## Lipids in fasting human serum from a cancer prevention cohort, positive-ion LC-MS [1-161 of 323]

Fasting baseline serum came from participants in the Alpha-Tocopherol, Beta-Carotene Cancer Prevention Study, a trial in middle-aged and older male smokers. These participants served as matched controls and were not diagnosed with liver cancer. The serum was profiled by untargeted reversed-phase LC-MS in positive-ion mode. This mode captures phosphatidylcholines, triacylglycerols, sphingomyelins and cholesteryl esters carried in circulating lipoproteins, as well as acylcarnitines.

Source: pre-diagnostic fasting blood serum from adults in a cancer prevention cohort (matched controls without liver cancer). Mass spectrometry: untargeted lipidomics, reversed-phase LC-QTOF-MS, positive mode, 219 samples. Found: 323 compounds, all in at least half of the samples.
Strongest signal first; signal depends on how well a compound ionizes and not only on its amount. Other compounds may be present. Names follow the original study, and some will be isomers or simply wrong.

PC 34:2; PC 34:1; PC 36:2; PC 36:4; PC 38:6; TG 52:3; PC 36:3; TG 50:2; LPC 16:0; PC 38:4; SM 34:1;O2; TG 52:2; PC 38:5; TG 52:4; PC 36:1; TG 54:3; PC 40:6; TG 48:1; PC 36:5; SM 36:2;O2; TG 54:4; CE 18:2.
SM 42:2;O2; TG 54:5; TG 52:1; PC 38:3; PC 32:1; TG 50:3; TG 16:1_18:0_18:1; LPC 18:0; TG 54:2; SM 40:1;O2; PC 40:7; LPC 18:2; SM 40:2;O2; SM 42:3;O2; SM 36:1;O2; PC 34:3; PC 16:0_20:5; PC 30:0; PC 18:1_20:4; TG 48:2; TG 56:7; PC 32:0.
PC 35:2; PC 40:5; LPC 18:1; TG 56:6; PC O-36:5; TG 54:6; TG 48:0; PC O-38:5; SM 38:1;O2; TG 51:2; PC O-36:4; SM 42:1;O2; PC 33:1; TG 52:5; TG 56:5; Cholesterol; TG 46:0; PC O-38:6; SM 41:1;O2; SM 41:2;O2; TG 46:1; SM 38:2;O2.
PC O-34:3; SM 32:1;O2; PC 33:2; TG 53:2; PC O-34:2; TG 56:8; SM 34:2;O2; TG 16:0_16:0_18:0; GlcCer 34:1;O2; TG 53:3; TG 16:0_16:1_22:6; TG 51:3; TG 50:4; PC 35:1; PC O-38:4; CE 18:1; PC 35:3; TG 49:1; PC 37:5; PC O-40:7; PC 34:0; LPC 20:4.
TG 51:1; SM 34:0;O2; TG 54:1; Cer 42:1;O2; SM 39:1;O2; PC O-38:7; PC O-36:6; PC 40:8; SM 33:1;O2; TG 49:2; PC 38:2; CE 20:4; TG 53:4; PC O-34:1; TG 48:3; Cer 42:2;O2; TG 58:8; SM 18:1;O2/24:3; PC 37:4; PC 32:2; LPC 22:6; PE 38:6.
PC 37:6; PC O-36:2; TG 50:1; TG 46:2; Cer 40:1;O2; PE O-38:4 or PE P-38:5; PC 39:6; PC 33:0; PC 31:0; PE 38:4; CE 20:5; PC O-32:0; PC 37:3; Cer 41:1;O2; TG 58:9; PC 40:4; LPC 16:1; CE 22:6; PC O-32:1; TG 56:3; LPC 20:3; SM 43:2;O2.
TG 44:0; PC O-40:5 or PC P-40:6; SM 40:4;O2; PC O-36:3; CAR 16:0; CE 16:1; TG 44:1; TG 54:0; LPC 14:0; TG 16:1_18:2_18:3; TG 16:0_18:2_24:5; SM 37:1;O2; SM 36:0;O2; CAR 10:0; PC 35:4; SM 39:2;O2; TG 51:4; LPC 20:5; TG 54:7; PC 32:3; PE O-38:5 or PE P-38:6; TG 53:1.
DG 36:2; CE 18:3; PC O-40:4 or PC P-40:5; TG 52:6; TG 18:0_18:2_22:5; PI 34:1; DG 36:3.

Phosphatidylcholines dominate, led by PC 34:2, PC 34:1 and PC 36:2, with the major lipoprotein triacylglycerols TG 52:3 and TG 50:2 close behind. Cholesterol and its esters rank lower than their true serum abundance because they ionize poorly under these conditions. Lipid annotations are putative.